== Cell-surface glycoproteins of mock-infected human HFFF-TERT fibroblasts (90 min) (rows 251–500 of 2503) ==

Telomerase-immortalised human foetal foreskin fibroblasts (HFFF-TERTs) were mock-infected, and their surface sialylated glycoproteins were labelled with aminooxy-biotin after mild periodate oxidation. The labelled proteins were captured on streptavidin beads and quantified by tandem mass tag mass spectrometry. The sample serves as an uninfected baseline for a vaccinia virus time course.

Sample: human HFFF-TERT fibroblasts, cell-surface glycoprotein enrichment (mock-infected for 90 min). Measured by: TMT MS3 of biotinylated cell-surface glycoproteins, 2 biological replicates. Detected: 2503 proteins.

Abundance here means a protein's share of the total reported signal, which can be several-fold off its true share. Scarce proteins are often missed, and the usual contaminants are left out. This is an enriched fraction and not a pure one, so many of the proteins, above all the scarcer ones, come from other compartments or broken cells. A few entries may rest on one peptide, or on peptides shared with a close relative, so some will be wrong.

gene_name	description	abundance (%)	usual_location
NID2	Nidogen-2	0.087	secreted and extracellular space
CD151	CD151 antigen	0.087	cell membrane
EFNB1	Ephrin-B1	0.087	cell membrane and membrane raft
POTEE	POTE ankyrin domain family member E	0.087	
CPD	Carboxypeptidase D	0.086	cell membrane
CTNNA1	Catenin alpha-1	0.086	cytoplasm and cytoskeleton
TUBB4B	Tubulin beta-4B chain	0.086	cytoplasm and cytoskeleton
SLC5A3	Sodium/myo-inositol cotransporter	0.086	apical cell membrane and basolateral cell membrane
TENM2	Teneurin-2	0.086	cell membrane and presynaptic cell membrane
RAC1	Ras-related C3 botulinum toxin substrate 1	0.086	cell membrane and melanosome
SLC7A1	High affinity cationic amino acid transporter 1	0.086	cell membrane
HSP90B1	Endoplasmin	0.085	endoplasmic reticulum and sarcoplasmic reticulum lumen
SYPL1	Synaptophysin-like protein 1	0.084	cytoplasmic vesicle membrane and melanosome
YWHAZ	14-3-3 protein zeta/delta	0.084	cytoplasm and melanosome
HLA-C	HLA class I histocompatibility antigen, C alpha chain	0.084	cell membrane and endoplasmic reticulum
IQGAP1	Ras GTPase-activating-like protein IQGAP1	0.083	cell membrane and nucleus
FERMT2	Fermitin family homolog 2	0.083	cytoplasm and cell cortex
CALD1	Caldesmon	0.083	cytoplasm and cytoskeleton
SLC7A5	Large neutral amino acids transporter small subunit 1	0.083	apical cell membrane and cell membrane
SLC39A14	Metal cation symporter ZIP14	0.083	cell membrane and apical cell membrane
MMP2	72 kDa type IV collagenase	0.082	secreted and extracellular space
SLC25A3	Solute carrier family 25 member 3	0.082	mitochondrion
EHD2	EH domain-containing protein 2	0.081	cell membrane and membrane
GGT1	Glutathione hydrolase 1 proenzyme	0.081	cell membrane
NECTIN1	Nectin-1	0.081	cell membrane and cell junction
SERPINH1	Serpin H1	0.081	endoplasmic reticulum
LRP8	Low-density lipoprotein receptor-related protein 8	0.081	cell membrane and secreted
ACVR1	Activin receptor type-1	0.08	membrane
MARCKS	Myristoylated alanine-rich C-kinase substrate	0.079	cell membrane and cytoplasm
NHERF2	Na(+)/H(+) exchange regulatory cofactor NHE-RF2	0.078	endomembrane system and nucleus
PCOLCE	Procollagen C-endopeptidase enhancer 1	0.077	secreted
IL1RAP	Interleukin-1 receptor accessory protein	0.077	cell membrane and secreted
ANXA2	Annexin A2	0.076	secreted and extracellular space
WNT5A	Protein Wnt-5a	0.076	secreted and extracellular space
TXNDC5	Thioredoxin domain-containing protein 5	0.076	endoplasmic reticulum
ERBB4	Receptor tyrosine-protein kinase erbB-4	0.076	cell membrane and nucleus
GPC1	Glypican-1	0.075	cell membrane and endosome
GSN	Gelsolin	0.074	cytoplasm and cytoskeleton
LRRN4CL	LRRN4 C-terminal-like protein	0.074	membrane
NRG1	Pro-neuregulin-1, membrane-bound isoform	0.074	cell membrane and secreted
EVI2A	Protein EVI2A	0.074	membrane
PLAUR	Urokinase plasminogen activator surface receptor	0.074	cell membrane and cell projection
VIM	Vimentin	0.073	cytoplasm and cytoskeleton
JAK1	Tyrosine-protein kinase JAK1	0.073	endomembrane system
YWHAH	14-3-3 protein eta	0.072	
HSP90AB1	Heat shock protein HSP 90-beta	0.071	cytoplasm and melanosome
PFKP	ATP-dependent 6-phosphofructokinase, platelet type	0.071	cytoplasm
MSN	Moesin	0.071	cell membrane and cytoplasm
BTN2A1	Butyrophilin subfamily 2 member A1	0.07	membrane
ADCY3	Adenylate cyclase type 3	0.07	cell membrane and cytoplasm
PANX1	Pannexin-1	0.069	cell membrane and endoplasmic reticulum
ATP2A2	Sarcoplasmic/endoplasmic reticulum calcium ATPase 2	0.069	endoplasmic reticulum and sarcoplasmic reticulum membrane
SLC43A3	Equilibrative nucleobase transporter 1	0.068	basolateral cell membrane
PLPP3	Phospholipid phosphatase 3	0.068	cell membrane and basolateral cell membrane
SLC39A10	Zinc transporter ZIP10	0.068	cell membrane and apical cell membrane
IFNAR1	Interferon alpha/beta receptor 1	0.068	cell membrane and late endosome
PROCR	Endothelial protein C receptor	0.068	membrane
PLA2R1	Secretory phospholipase A2 receptor	0.067	cell membrane and secreted
CNN2	Calponin-2	0.067	
SLC26A6	Solute carrier family 26 member 6	0.067	cell membrane and apical cell membrane
PGAP6	Post-GPI attachment to proteins factor 6	0.067	cell membrane and lysosome
PDCD6IP	Programmed cell death 6-interacting protein	0.067	cytoplasm and cytosol
MYH9	Myosin-9	0.067	cytoplasm and cytoskeleton
CBARP	Voltage-dependent calcium channel beta subunit-associated regulatory protein	0.066	cytoplasmic vesicle and secretory vesicle
YWHAE	14-3-3 protein epsilon	0.066	nucleus and cytoplasm
SEMA5A	Semaphorin-5A	0.066	membrane
YWHAQ	14-3-3 protein theta	0.066	cytoplasm
XPO1	Exportin-1	0.065	cytoplasm and nucleus
NIBAN1	Protein Niban 1	0.065	cytoplasm and membrane
EVI2B	Protein EVI2B	0.065	membrane
ANXA1	Annexin A1	0.065	nucleus and cytoplasm
CD99L2	CD99 antigen-like protein 2	0.064	cell membrane and cell junction
PCDHGB4	Protocadherin gamma-B4	0.064	cell membrane
HLA-B	HLA class I histocompatibility antigen, B alpha chain	0.064	cell membrane and endoplasmic reticulum
STXBP3	Syntaxin-binding protein 3	0.064	cytoplasm and cytosol
DNAH17	Dynein axonemal heavy chain 17	0.064	cytoplasm and cytoskeleton
EPHA4	Ephrin type-A receptor 4	0.064	cell membrane and cell projection
PPP2R1A	Serine/threonine-protein phosphatase 2A 65 kDa regulatory subunit A alpha isoform	0.063	cytoplasm and nucleus
PODXL	Podocalyxin	0.063	apical cell membrane and cell projection
NTM	Neurotrimin	0.062	cell membrane
CTNND1	Catenin delta-1	0.062	cell junction and adherens junction
ADAM15	Disintegrin and metalloproteinase domain-containing protein 15	0.062	endomembrane system and cell junction
ABCC5	ATP-binding cassette sub-family C member 5	0.061	basolateral cell membrane and Golgi
OSMR	Oncostatin-M-specific receptor subunit beta	0.061	membrane
PCDHGC5	Protocadherin gamma-C5	0.061	cell membrane
LTBR	Tumor necrosis factor receptor superfamily member 3	0.061	membrane
IL10RB	Interleukin-10 receptor subunit beta	0.059	membrane
TAGLN2	Transgelin-2	0.059	
PRDX1	Peroxiredoxin-1	0.059	cytoplasm and melanosome
PGK1	Phosphoglycerate kinase 1	0.058	cytoplasm and cytosol
YWHAB	14-3-3 protein beta/alpha	0.058	cytoplasm and melanosome
CNNM3	Metal transporter CNNM3	0.058	cell membrane
SLC5A6	Sodium-dependent multivitamin transporter	0.058	cell membrane and apical cell membrane
SLC38A4	Sodium-coupled neutral amino acid transporter 4	0.058	cell membrane and cell projection
CCT7	T-complex protein 1 subunit eta	0.058	cytoplasm
LUM	Lumican	0.057	secreted and extracellular space
LOXL2	Lysyl oxidase homolog 2	0.057	secreted and extracellular space
IL17RA	Interleukin-17 receptor A	0.057	cell membrane and secreted
LDHB	L-lactate dehydrogenase B chain	0.057	cytoplasm and mitochondrion
COPG1	Coatomer subunit gamma-1	0.057	cytoplasm and Golgi
PFN1	Profilin-1	0.057	cytoplasm and cytoskeleton
FKBP10	Peptidyl-prolyl cis-trans isomerase FKBP10	0.056	endoplasmic reticulum
TARS1	Threonine--tRNA ligase 1, cytoplasmic	0.056	cytoplasm
CFL1	Cofilin-1	0.056	nucleus and cytoplasm
FSCN1	Fascin	0.056	cytoplasm and cytosol
SEZ6L2	Seizure 6-like protein 2	0.056	cell membrane and endoplasmic reticulum
COL6A1	Collagen alpha-1(VI) chain	0.056	secreted and extracellular space
FHL1	Four and a half LIM domains protein 1	0.056	cytoplasm and nucleus
M6PR	Cation-dependent mannose-6-phosphate receptor	0.055	lysosome
TEK	Angiopoietin-1 receptor	0.055	cell membrane and cell junction
TFPI	Tissue factor pathway inhibitor	0.054	secreted and microsome membrane
CD320	CD320 antigen	0.054	cell membrane
LRPPRC	Leucine-rich PPR motif-containing protein, mitochondrial	0.054	mitochondrion and nucleus
C4B	Complement C4-B	0.054	secreted and synapse
LASP1	LIM and SH3 domain protein 1	0.053	cytoplasm and cell cortex
YEATS2	YEATS domain-containing protein 2	0.053	nucleus
SDC1	Syndecan-1	0.053	membrane and secreted
HSPA4	Heat shock 70 kDa protein 4	0.053	cytoplasm
MYO1C	Unconventional myosin-Ic	0.052	cytoplasm and nucleus
SLC20A1	Sodium-dependent phosphate transporter 1	0.052	cell membrane
S100A4	Protein S100-A4	0.052	secreted and nucleus
PDCD1LG2	Programmed cell death 1 ligand 2	0.052	secreted and endomembrane system
CLIC1	Chloride intracellular channel protein 1	0.051	nucleus and cytoplasm
ULBP3	UL16-binding protein 3	0.051	cell membrane
ADH5	Alcohol dehydrogenase class-3	0.051	cytoplasm
HSPD1	60 kDa heat shock protein, mitochondrial	0.051	mitochondrion
LTBP1	Latent-transforming growth factor beta-binding protein 1	0.051	secreted and extracellular space
ATP12A	Potassium-transporting ATPase alpha chain 2	0.051	apical cell membrane
STIP1	Stress-induced-phosphoprotein 1	0.051	cytoplasm and nucleus
LMBRD2	G-protein coupled receptor-associated protein LMBRD2	0.051	cell membrane
MMP15	Matrix metalloproteinase-15	0.051	membrane
SLC16A3	Monocarboxylate transporter 4	0.05	cell membrane and basolateral cell membrane
CSE1L	Exportin-2	0.05	cytoplasm and nucleus
MRGPRF	Mas-related G-protein coupled receptor member F	0.05	cell membrane
ENPEP	Glutamyl aminopeptidase	0.05	cell membrane
GANAB	Neutral alpha-glucosidase AB	0.05	endoplasmic reticulum and Golgi
AARS1	Alanine--tRNA ligase, cytoplasmic	0.05	cytoplasm and nucleus
NPR2	Atrial natriuretic peptide receptor 2	0.05	cell membrane
CFL2	Cofilin-2	0.049	nucleus and cytoplasm
SLC20A2	Sodium-dependent phosphate transporter 2	0.049	cell membrane and apical cell membrane
SLC23A2	Solute carrier family 23 member 2	0.049	cell membrane
RACK1	Small ribosomal subunit protein RACK1	0.049	cell membrane and cytoplasm
LRP5	Low-density lipoprotein receptor-related protein 5	0.048	membrane and endoplasmic reticulum
RPN1	Dolichyl-diphosphooligosaccharide--protein glycosyltransferase subunit 1	0.048	endoplasmic reticulum and melanosome
HEG1	Protein HEG homolog 1	0.048	cell membrane and cell junction
SLC25A5	ADP/ATP translocase 2	0.048	mitochondrion and membrane
AHI1	Jouberin	0.048	cytoplasm and cytoskeleton
GLG1	Golgi apparatus protein 1	0.047	Golgi and cytoplasm
SLC16A1	Monocarboxylate transporter 1	0.047	cell membrane and basolateral cell membrane
STT3A	Dolichyl-diphosphooligosaccharide--protein glycosyltransferase subunit STT3A	0.047	endoplasmic reticulum
NHERF1	Na(+)/H(+) exchange regulatory cofactor NHE-RF1	0.047	cytoplasm and apical cell membrane
CACHD1	VWFA and cache domain-containing protein 1	0.046	membrane
PRDM2	PR domain zinc finger protein 2	0.046	nucleus
STK10	Serine/threonine-protein kinase 10	0.046	cell membrane
PRRT3	Proline-rich transmembrane protein 3	0.046	membrane
ADA	Adenosine deaminase	0.046	cell membrane and cell junction
S1PR3	Sphingosine 1-phosphate receptor 3	0.046	cell membrane
FKBP4	Peptidyl-prolyl cis-trans isomerase FKBP4	0.046	cytoplasm and cytosol
DDR1	Epithelial discoidin domain-containing receptor 1	0.046	cell membrane and secreted
CSRP1	Cysteine and glycine-rich protein 1	0.045	nucleus
RELL1	RELT-like protein 1	0.045	cell membrane
FZD6	Frizzled-6	0.045	membrane and cell membrane
SH3BP4	SH3 domain-binding protein 4	0.045	membrane and clathrin-coated pit
CA12	Carbonic anhydrase 12	0.045	membrane and cell membrane
CSMD2	CUB and sushi domain-containing protein 2	0.045	cell membrane
COL6A2	Collagen alpha-2(VI) chain	0.044	secreted and extracellular space
TPM3	Tropomyosin alpha-3 chain	0.044	cytoplasm and cytoskeleton
HSPH1	Heat shock protein 105 kDa	0.044	cytoplasm
SV2A	Synaptic vesicle glycoprotein 2A	0.044	presynapse and cytoplasmic vesicle
IPO7	Importin-7	0.044	cytoplasm and nucleus
LOX	Protein-lysine 6-oxidase	0.043	secreted and extracellular space
PLIN3	Perilipin-3	0.043	lipid droplet and endosome membrane
RPS3	Small ribosomal subunit protein uS3	0.043	cytoplasm and nucleus
FSTL1	Follistatin-related protein 1	0.043	secreted
TNPO1	Transportin-1	0.042	cytoplasm and nucleus
SEC61A1	Protein transport protein Sec61 subunit alpha isoform 1	0.042	endoplasmic reticulum
STEAP3	Metalloreductase STEAP3	0.042	endosome membrane
PDIA4	Protein disulfide-isomerase A4	0.041	endoplasmic reticulum and melanosome
IPO9	Importin-9	0.041	cytoplasm and nucleus
SMAGP	Small cell adhesion glycoprotein	0.041	cell membrane and cytoplasmic vesicle membrane
SERPINE2	Glia-derived nexin	0.041	secreted and extracellular space
TLN2	Talin-2	0.041	cytoplasm and cell junction
TSPAN15	Tetraspanin-15	0.041	cell membrane and late endosome membrane
GNAS	Guanine nucleotide-binding protein G(s) subunit alpha isoforms XLas	0.04	cell membrane and apical cell membrane
CPNE3	Copine-3	0.04	nucleus and cytoplasm
RAP1B	Ras-related protein Rap-1b	0.04	cell membrane and cytoplasm
SERPINF1	Pigment epithelium-derived factor	0.04	secreted and melanosome
HADHA	Trifunctional enzyme subunit alpha, mitochondrial	0.04	mitochondrion
SGCB	Beta-sarcoglycan	0.039	cell membrane and sarcolemma
GNA13	Guanine nucleotide-binding protein subunit alpha-13	0.039	cell membrane and melanosome
IL15RA	Interleukin-15 receptor subunit alpha	0.039	membrane and nucleus
HRH1	Histamine H1 receptor	0.039	cell membrane
TMEM132A	Transmembrane protein 132A	0.039	Golgi and endoplasmic reticulum
CD40	Tumor necrosis factor receptor superfamily member 5	0.039	cell membrane and secreted
IFNGR1	Interferon gamma receptor 1	0.039	cell membrane
FAM171B	Protein FAM171B	0.039	cytoplasmic granule and membrane
AP2B1	AP-2 complex subunit beta	0.038	cell membrane and membrane
SLC25A4	ADP/ATP translocase 1	0.038	mitochondrion and membrane
SLC39A6	Zinc transporter ZIP6	0.038	cell membrane and cell projection
LAMP1	Lysosome-associated membrane glycoprotein 1	0.038	lysosome and endosome membrane
PCDHB8	Protocadherin beta-8	0.038	cell membrane
ITGA10	Integrin alpha-10	0.037	membrane
UGGT1	UDP-glucose:glycoprotein glucosyltransferase 1	0.037	endoplasmic reticulum
COLEC12	Collectin-12	0.037	membrane
SLC26A2	Sulfate transporter	0.037	cell membrane and apical cell membrane
EIF4G2	Eukaryotic translation initiation factor 4 gamma 2	0.037	
EFEMP2	EGF-containing fibulin-like extracellular matrix protein 2	0.037	secreted and extracellular space
CAPN1	Calpain-1 catalytic subunit	0.037	cytoplasm and cell membrane
CDH4	Cadherin-4	0.037	cell membrane
NLGN2	Neuroligin-2	0.037	cell membrane and postsynaptic cell membrane
EEF1G	Elongation factor 1-gamma	0.036	
GCN1	Stalled ribosome sensor GCN1	0.036	cytoplasm
SGCD	Delta-sarcoglycan	0.036	cell membrane and sarcolemma
COPB1	Coatomer subunit beta	0.036	cytoplasm and Golgi
TGFBR1	TGF-beta receptor type-1	0.036	cell membrane and cell junction
IL13RA1	Interleukin-13 receptor subunit alpha-1	0.036	membrane
TSPAN5	Tetraspanin-5	0.036	cell membrane
ACTN4	Alpha-actinin-4	0.036	nucleus and cytoplasm
EIF5A	Eukaryotic translation initiation factor 5A-1	0.036	cytoplasm and nucleus
ITFG1	T-cell immunomodulatory protein	0.036	secreted and membrane
DNASE1L1	Deoxyribonuclease-1-like 1	0.036	endoplasmic reticulum
TUBB1	Tubulin beta-1 chain	0.035	cytoplasm and cytoskeleton
FLRT2	Leucine-rich repeat transmembrane protein FLRT2	0.035	cell membrane and endoplasmic reticulum
ACSL3	Fatty acid CoA ligase Acsl3	0.035	mitochondrion and peroxisome
KCNMA1	Calcium-activated potassium channel subunit alpha-1	0.035	cell membrane
PLS3	Plastin-3	0.035	cytoplasm
ALDOA	Fructose-bisphosphate aldolase A	0.034	cytoplasm and myofibril
EMILIN1	EMILIN-1	0.034	secreted and extracellular space
CLEC11A	C-type lectin domain family 11 member A	0.034	cytoplasm and secreted
MEGF9	Multiple epidermal growth factor-like domains protein 9	0.034	membrane
KITLG	Kit ligand	0.034	cell membrane and cytoplasm
LARS1	Leucine--tRNA ligase, cytoplasmic	0.034	cytoplasm
TPM4	Tropomyosin alpha-4 chain	0.034	cytoplasm and cytoskeleton
CTTN	Src substrate cortactin	0.034	cytoplasm and cytoskeleton
ERO1A	ERO1-like protein alpha	0.034	endoplasmic reticulum and Golgi
YWHAG	14-3-3 protein gamma	0.033	cytoplasm and cytosol
PCDHGB1	Protocadherin gamma-B1	0.033	cell membrane
EZR	Ezrin	0.033	apical cell membrane and cell projection
HYOU1	Hypoxia up-regulated protein 1	0.033	endoplasmic reticulum
SERPINE1	Plasminogen activator inhibitor 1	0.033	secreted
NCSTN	Nicastrin	0.033	membrane and cytoplasmic vesicle membrane
MAP4	Microtubule-associated protein 4	0.033	cytoplasm and cytoskeleton
PRDX6	Peroxiredoxin-6	0.033	cytoplasm and lysosome
HSPA9	Stress-70 protein, mitochondrial	0.033	mitochondrion and nucleus
UBA1	Ubiquitin-like modifier-activating enzyme 1	0.033	cytoplasm and mitochondrion
NCR3LG1	Natural cytotoxicity triggering receptor 3 ligand 1	0.033	cell membrane
VDAC2	Non-selective voltage-gated ion channel VDAC2	0.033	mitochondrion and membrane
TSPAN9	Tetraspanin-9	0.033	membrane
RAB34	Ras-related protein Rab-34	0.033	cytoplasm and Golgi
VSIR	V-type immunoglobulin domain-containing suppressor of T-cell activation	0.033	cell membrane